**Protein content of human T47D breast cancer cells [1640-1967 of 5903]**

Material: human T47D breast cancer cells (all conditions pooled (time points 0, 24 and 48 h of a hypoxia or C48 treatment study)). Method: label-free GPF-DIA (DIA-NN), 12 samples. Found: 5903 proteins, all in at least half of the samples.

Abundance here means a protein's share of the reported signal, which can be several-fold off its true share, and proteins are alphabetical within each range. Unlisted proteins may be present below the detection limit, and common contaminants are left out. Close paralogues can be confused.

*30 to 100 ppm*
symbol	description
AAGAB	Alpha- and gamma-adaptin-binding protein p34
AARSD1	Alanyl-tRNA editing protein Aarsd1
AASDHPPT	L-aminoadipate-semialdehyde dehydrogenase-phosphopantetheinyl transferase
ABAT	4-aminobutyrate aminotransferase, mitochondrial
ACADM	Medium-chain specific acyl-CoA dehydrogenase, mitochondrial
ACAP2	Arf-GAP with coiled-coil, ANK repeat and PH domain-containing protein 2
ACOT8	Acyl-coenzyme A thioesterase 8
ACOT9	Acyl-coenzyme A thioesterase 9, mitochondrial
ACTBL2	Beta-actin-like protein 2
ADPRS	ADP-ribosylhydrolase ARH3
AGK	Acylglycerol kinase, mitochondrial
AK3	GTP:AMP phosphotransferase AK3, mitochondrial
AK4	Adenylate kinase 4, mitochondrial
AK6	Adenylate kinase isoenzyme 6
ALDH16A1	Aldehyde dehydrogenase family 16 member A1
AMFR	E3 ubiquitin-protein ligase AMFR
ANKFY1	Rabankyrin-5
ANKHD1	Ankyrin repeat and KH domain-containing protein 1
APOO	MICOS complex subunit MIC26
ARHGEF2	Rho guanine nucleotide exchange factor 2
ARL2	ADP-ribosylation factor-like protein 2
ARL6IP4	ADP-ribosylation factor-like protein 6-interacting protein 4
ARPC1B	Actin-related protein 2/3 complex subunit 1B
ARPC3	Actin-related protein 2/3 complex subunit 3
ATG13	Autophagy-related protein 13
ATOX1	Copper transport protein ATOX1
ATP6V0D1	V-type proton ATPase subunit d 1
ATP6V1C1	V-type proton ATPase subunit C 1
ATP6V1F	V-type proton ATPase subunit F
B3GAT3	Galactosylgalactosylxylosylprotein 3-beta-glucuronosyltransferase 3
BAG3	BAG family molecular chaperone regulator 3
BAZ1B	Tyrosine-protein kinase BAZ1B
BCAS2	Pre-mRNA-splicing factor SPF27
BID	BH3-interacting domain death agonist
BPNT2	Golgi-resident adenosine 3',5'-bisphosphate 3'-phosphatase
BST2	Bone marrow stromal antigen 2
CAPG	Macrophage-capping protein
CASP3	Caspase-3
CAST	Calpastatin
CDK11A	Cyclin-dependent kinase 11A
CEPT1	Choline/ethanolaminephosphotransferase 1
CIAO2B	Cytosolic iron-sulfur assembly component 2B
CLIC4	Chloride intracellular channel protein 4
CLPP	ATP-dependent Clp protease proteolytic subunit, mitochondrial
CLPTM1	Putative lipid scramblase CLPTM1
CLPTM1L	Lipid scramblase CLPTM1L
CLTB	Clathrin light chain B
CMBL	Carboxymethylenebutenolidase homolog
COPG2	Coatomer subunit gamma-2
COPS3	COP9 signalosome complex subunit 3
COPS5	COP9 signalosome complex subunit 5
COPS8	COP9 signalosome complex subunit 8
CPOX	Oxygen-dependent coproporphyrinogen-III oxidase, mitochondrial
CPSF1	Cleavage and polyadenylation specificity factor subunit 1
CRAT	Carnitine O-acetyltransferase
CSTF1	Cleavage stimulation factor subunit 1
CT45A6/CT45A5/CT45A7/…	Cancer/testis antigen family 45 member A6
CTPS1	CTP synthase 1
CUL3	Cullin-3
CUL5	Cullin-5
CYB5B	Cytochrome b5 type B
CYB5R1	NADH-cytochrome b5 reductase 1
CYBC1	Cytochrome b-245 chaperone 1
CZIB	CXXC motif containing zinc binding protein
DBT	Lipoamide acyltransferase component of branched-chain alpha-keto acid dehydrogenase complex, mitochondrial
DCAF8	DDB1- and CUL4-associated factor 8
DCTN1	Dynactin subunit 1
DCTN3	Dynactin subunit 3
DCUN1D1	DCN1-like protein 1
DDX23	Probable ATP-dependent RNA helicase DDX23
DDX24	ATP-dependent RNA helicase DDX24
DDX47	Probable ATP-dependent RNA helicase DDX47
DDX50	ATP-dependent RNA helicase DDX50
DERA	Deoxyribose-phosphate aldolase
DHRS11	Dehydrogenase/reductase SDR family member 11
DHRS7	Dehydrogenase/reductase SDR family member 7
DHX30	ATP-dependent RNA helicase DHX30
DIDO1	Death-inducer obliterator 1
DMD	Dystrophin
DNAJC3	DnaJ homolog subfamily C member 3
DSG2	Desmoglein-2
DUSP3	Dual specificity protein phosphatase 3
EBNA1BP2	Probable rRNA-processing protein EBP2
EHHADH	Peroxisomal bifunctional enzyme
EIF2B2	Translation initiation factor eIF2B subunit beta
ELOC	Elongin-C
EMC2	ER membrane protein complex subunit 2
EMC8	ER membrane protein complex subunit 8
EPCAM	Epithelial cell adhesion molecule
ERMP1	Endoplasmic reticulum metallopeptidase 1
ETHE1	Persulfide dioxygenase ETHE1, mitochondrial
EXOC4	Exocyst complex component 4
FAM83H	Protein FAM83H
FAM98A	Protein FAM98A
FKBP8	Peptidyl-prolyl cis-trans isomerase FKBP8
FLOT1	Flotillin-1
GADD45GIP1	Large ribosomal subunit protein mL64
GATA3	Trans-acting T-cell-specific transcription factor GATA-3
GBA1	Lysosomal acid glucosylceramidase
GCA	Grancalcin
GEMIN5	Gem-associated protein 5
GLRX5	Glutaredoxin-related protein 5, mitochondrial
GLS2	Glutaminase liver isoform, mitochondrial
GLT8D1	Glycosyltransferase 8 domain-containing protein 1
GLUL	Glutamine synthetase
GLYR1	Cytokine-like nuclear factor N-PAC
GMFB	Glia maturation factor beta
GMPR2	GMP reductase 2
GNL3	Guanine nucleotide-binding protein-like 3
GNS	N-acetylglucosamine-6-sulfatase
GOLGB1	Golgin subfamily B member 1
GOLPH3	Golgi phosphoprotein 3
GORASP2	Golgi reassembly-stacking protein 2
GPKOW	G-patch domain and KOW motifs-containing protein
GRHPR	Glyoxylate reductase/hydroxypyruvate reductase
GSDMD	Gasdermin-D
H1-4	Histone H1.4
H2AC4/H2AC7/H2AC25	Histone H2A type 1-B/E
HDAC6	Protein deacetylase HDAC6
HIBCH	3-hydroxyisobutyryl-CoA hydrolase, mitochondrial
HINT2	Adenosine 5'-monophosphoramidase HINT2
HIP1R	Huntingtin-interacting protein 1-related protein
HLTF	Helicase-like transcription factor
HSPB8	Heat shock protein beta-8
IDH3B	Isocitrate dehydrogenase [NAD] subunit beta, mitochondrial
INTS6	Integrator complex subunit 6
IST1	IST1 homolog
JAGN1	Protein jagunal homolog 1
KIF5B	Kinesin-1 heavy chain
KPNA3	Importin subunit alpha-4
LAMTOR3	Ragulator complex protein LAMTOR3
LARP4B	La-related protein 4B
LARS2	Leucine--tRNA ligase, mitochondrial
LCMT1	Leucine carboxyl methyltransferase 1
LGALS3BP	Galectin-3-binding protein
LLGL2	LLGL scribble cell polarity complex component 2
LONP1	Lon protease homolog, mitochondrial
LRBA	Lipopolysaccharide-responsive and beige-like anchor protein
LSM14A	Protein LSM14 homolog A
MACROH2A2	Core histone macro-H2A.2
MANF	Mesencephalic astrocyte-derived neurotrophic factor
MAP3K3	Mitogen-activated protein kinase kinase kinase 3
MAPK3	Mitogen-activated protein kinase 3
MCCC1	Methylcrotonoyl-CoA carboxylase subunit alpha, mitochondrial
MGAT2	Alpha-1,6-mannosyl-glycoprotein 2-beta-N-acetylglucosaminyltransferase
MIEN1	Migration and invasion enhancer 1
MIX23	Protein MIX23
MMTAG2	Multiple myeloma tumor-associated protein 2
MOB4	MOB-like protein phocein
MOGS	Mannosyl-oligosaccharide glucosidase
MPI	Mannose-6-phosphate isomerase
MPP7	MAGUK p55 subfamily member 7
MRM1	rRNA methyltransferase 1, mitochondrial
MRPL1	Large ribosomal subunit protein uL1m
MRPL17	Large ribosomal subunit protein bL17m
MRPL18	Large ribosomal subunit protein uL18m
MRPL19	Large ribosomal subunit protein bL19m
MRPL23	Large ribosomal subunit protein uL23m
MRPL39	Large ribosomal subunit protein mL39
MRPL4	Large ribosomal subunit protein uL4m
MRPL41	Large ribosomal subunit protein mL41
MRPL45	Large ribosomal subunit protein mL45
MRPL46	Large ribosomal subunit protein mL46
MRPL53	Large ribosomal subunit protein mL53
MRPL9	Large ribosomal subunit protein bL9m
MRPS24	Small ribosomal subunit protein uS3m
MRPS6	Small ribosomal subunit protein bS6m
MRPS9	Small ribosomal subunit protein uS9m
MSTO1	Protein misato homolog 1
MT-CO3	Cytochrome c oxidase subunit 3
MT-ND1	NADH-ubiquinone oxidoreductase chain 1
MTX1	Metaxin-1
MYO1D	Unconventional myosin-Id
NAA10	N-alpha-acetyltransferase 10
NAA15	N-alpha-acetyltransferase 15, NatA auxiliary subunit
NAA25	N-alpha-acetyltransferase 25, NatB auxiliary subunit
NAGK	N-acetyl-D-glucosamine kinase
NCAPG	Condensin complex subunit 3
NCAPH	Condensin complex subunit 2
NCSTN	Nicastrin
NDUFA11	NADH dehydrogenase [ubiquinone] 1 alpha subcomplex subunit 11
NDUFAB1	Acyl carrier protein, mitochondrial
NDUFV1	NADH dehydrogenase [ubiquinone] flavoprotein 1, mitochondrial
NDUFV2	NADH dehydrogenase [ubiquinone] flavoprotein 2, mitochondrial
NEDD4L	E3 ubiquitin-protein ligase NEDD4-like
NEK9	Serine/threonine-protein kinase Nek9
NEU1	Sialidase-1
NIPSNAP2	Protein NipSnap homolog 2
NIT2	Omega-amidase NIT2
NOC2L	Nucleolar complex protein 2 homolog
NPLOC4	Nuclear protein localization protein 4 homolog
NUDCD3	NudC domain-containing protein 3
NUP107	Nuclear pore complex protein Nup107
NUP153	Nuclear pore complex protein Nup153
NUP160	Nuclear pore complex protein Nup160
NUP98	Nuclear pore complex protein Nup98-Nup96
OGT	UDP-N-acetylglucosamine--peptide N-acetylglucosaminyltransferase 110 kDa subunit
OS9	Protein OS-9
PAIP2	Polyadenylate-binding protein-interacting protein 2
PAPSS1	Bifunctional 3'-phosphoadenosine 5'-phosphosulfate synthase 1
PARD6B	Partitioning defective 6 homolog beta
PARN	Poly(A)-specific ribonuclease PARN
PCYT2	Ethanolamine-phosphate cytidylyltransferase
PDCD10	Programmed cell death protein 10
PDXK	Pyridoxal kinase
PEA15	Astrocytic phosphoprotein PEA-15
PEF1	Peflin
PFAS	Phosphoribosylformylglycinamidine synthase
PGM1	Phosphoglucomutase-1
PGR	Progesterone receptor
PIN4	Peptidyl-prolyl cis-trans isomerase NIMA-interacting 4
PITPNB	Phosphatidylinositol transfer protein beta isoform
PKN2	Serine/threonine-protein kinase N2
PLCG1	1-phosphatidylinositol 4,5-bisphosphate phosphodiesterase gamma-1
PLPBP	Pyridoxal phosphate homeostasis protein
POLR2H	DNA-directed RNA polymerases I, II, and III subunit RPABC3
POLR2L	DNA-directed RNA polymerases I, II, and III subunit RPABC5
PON2	Serum paraoxonase/arylesterase 2
PPIC	Peptidyl-prolyl cis-trans isomerase C
PPIE	Peptidyl-prolyl cis-trans isomerase E
PPIF	Peptidyl-prolyl cis-trans isomerase F, mitochondrial
PPIG	Peptidyl-prolyl cis-trans isomerase G
PPL	Periplakin
PPME1	Protein phosphatase methylesterase 1
PPP1R12A	Protein phosphatase 1 regulatory subunit 12A
PPP1R14B	Protein phosphatase 1 regulatory subunit 14B
PPP2R5C	Serine/threonine-protein phosphatase 2A 56 kDa regulatory subunit gamma isoform
PPP2R5D	Serine/threonine-protein phosphatase 2A 56 kDa regulatory subunit delta isoform
PRDX4	Peroxiredoxin-4
PRKAG1	5'-AMP-activated protein kinase subunit gamma-1
PRKAR2A	cAMP-dependent protein kinase type II-alpha regulatory subunit
PRPSAP1	Phosphoribosyl pyrophosphate synthase-associated protein 1
PRRC1	Protein PRRC1
PTRHD1	Putative peptidyl-tRNA hydrolase PTRHD1
QPRT	Nicotinate-nucleotide pyrophosphorylase [carboxylating]
QRICH1	Transcriptional regulator QRICH1
RAB10	Ras-related protein Rab-10
RAB11FIP1	Rab11 family-interacting protein 1
RAB8A	Ras-related protein Rab-8A
RAB9A	Ras-related protein Rab-9A
RABL6	Rab-like protein 6
RAD21	Double-strand-break repair protein rad21 homolog
RBBP9	Serine hydrolase RBBP9
RFC3	Replication factor C subunit 3
RFC4	Replication factor C subunit 4
RHOG	Rho-related GTP-binding protein RhoG
RHOT2	Mitochondrial Rho GTPase 2
RMDN3	Regulator of microtubule dynamics protein 3
RPE	Ribulose-phosphate 3-epimerase
RTKN	Rhotekin
SCAMP1	Secretory carrier-associated membrane protein 1
SCCPDH	Saccharopine dehydrogenase-like oxidoreductase
SCYL1	N-terminal kinase-like protein
SCYL2	SCY1-like protein 2
SEC23IP	SEC23-interacting protein
SEC24A	Protein transport protein Sec24A
SEL1L	Protein sel-1 homolog 1
SELENOH	Selenoprotein H
SEPHS1	Selenide, water dikinase 1
SH3BGRL3	SH3 domain-binding glutamic acid-rich-like protein 3
SH3GL1	Endophilin-A2
SLC25A20	Mitochondrial carnitine/acylcarnitine carrier protein
SLC30A7	Zinc transporter 7
SLC35A4	SLC35A4 upstream open reading frame protein
SMARCB1	SWI/SNF-related matrix-associated actin-dependent regulator of chromatin subfamily B member 1
SMARCC2	SWI/SNF complex subunit SMARCC2
SMC4	Structural maintenance of chromosomes protein 4
SMS	Spermine synthase
SNX6	Sorting nexin-6
SORL1	Sortilin-related receptor
SORT1	Sortilin
SPAG9	C-Jun-amino-terminal kinase-interacting protein 4
SPTBN2	Spectrin beta chain, non-erythrocytic 2
SRC	Proto-oncogene tyrosine-protein kinase Src
SSBP1	Single-stranded DNA-binding protein, mitochondrial
STK3	Serine/threonine-protein kinase 3
SUCLA2	Succinate--CoA ligase [ADP-forming] subunit beta, mitochondrial
SULT1A1	Sulfotransferase 1A1
SULT2B1	Sulfotransferase 2B1
SUPT5H	Transcription elongation factor SPT5
SYNJ2BP	Synaptojanin-2-binding protein
SYVN1	E3 ubiquitin-protein ligase synoviolin
TAPBP	Tapasin
TAX1BP3	Tax1-binding protein 3
TBC1D15	TBC1 domain family member 15
TBCE	Tubulin-specific chaperone E
THUMPD3	tRNA (guanine(6)-N(2))-methyltransferase THUMP3
THYN1	Thymocyte nuclear protein 1
TIMM10	Mitochondrial import inner membrane translocase subunit Tim10
TIMM44	Mitochondrial import inner membrane translocase subunit TIM44
TMPRSS13	Transmembrane protease serine 13
TMSB4X	Thymosin beta-4
TOLLIP	Toll-interacting protein
TOR1AIP2	Torsin-1A-interacting protein 2
TOR3A	Torsin-3A
TP53I11	Tumor protein p53-inducible protein 11
TPD52L1	Tumor protein D53
TRAM1	Translocating chain-associated membrane protein 1
TRAPPC1	Trafficking protein particle complex subunit 1
TSG101	Tumor susceptibility gene 101 protein
TXLNA	Alpha-taxilin
UAP1L1	UDP-N-acetylhexosamine pyrophosphorylase-like protein 1
UBXN7	UBX domain-containing protein 7
UNC13D	Protein unc-13 homolog D
USP9X	Ubiquitin carboxyl-terminal hydrolase 9X
VAMP3	Vesicle-associated membrane protein 3
VAMP8	Vesicle-associated membrane protein 8
VBP1	Prefoldin subunit 3
VMP1	Vacuole membrane protein 1
VPS11	Vacuolar protein sorting-associated protein 11 homolog
VPS29	Vacuolar protein sorting-associated protein 29
VPS33A	Vacuolar protein sorting-associated protein 33A
VRK1	Serine/threonine-protein kinase VRK1
WBP11	WW domain-binding protein 11
WDR12	Ribosome biogenesis protein WDR12
WDR18	WD repeat-containing protein 18
WDR26	WD repeat-containing protein 26
WDR82	WD repeat-containing protein 82
XPNPEP1	Xaa-Pro aminopeptidase 1
XPO5	Exportin-5
XPO7	Exportin-7
YBX3	Y-box-binding protein 3
YIF1A	Protein YIF1A
YIPF3	Protein YIPF3
ZC3HAV1	Zinc finger CCCH-type antiviral protein 1
ZFPL1	Zinc finger protein-like 1
ZPR1	Zinc finger protein ZPR1
ZW10	Centromere/kinetochore protein zw10 homolog